PPIF (Peptidyl-prolyl cis-trans isomerase), Gallus gallus [Q5ZMJ0]

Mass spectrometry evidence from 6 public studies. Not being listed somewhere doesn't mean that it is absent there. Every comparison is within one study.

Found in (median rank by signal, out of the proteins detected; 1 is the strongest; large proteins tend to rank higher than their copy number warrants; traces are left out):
- liver [no. 300 of 5300 (1 study)]
- midbrain [no. 1100 of 5800 (1 study)]
- DT40 cells [no. 1300 of 5100 (2 studies, 940 to 1700)]
- bursa of Fabricius (Gallus gallus with Reticuloendotheliosis virus) [no. 2700 of 5600 (1 study)]

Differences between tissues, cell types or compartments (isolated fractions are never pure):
- migrasomes (trypsin) vs cell body, in Gallus gallus embryo cells: 1.4× higher (n=2)